**Mitochondrial 2-oxodicarboxylate carrier 1 (NCU04837), Neurospora crassa**

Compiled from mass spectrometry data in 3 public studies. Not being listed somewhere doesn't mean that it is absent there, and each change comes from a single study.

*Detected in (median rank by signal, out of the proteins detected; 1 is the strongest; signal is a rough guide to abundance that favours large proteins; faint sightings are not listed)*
- cultured cells  rank 1100 of 3200 (2 studies, 730 to 1400)
- mycelium  rank 1400 of 3600 (1 study)
- conidia  rank 1800 of 3600 (1 study)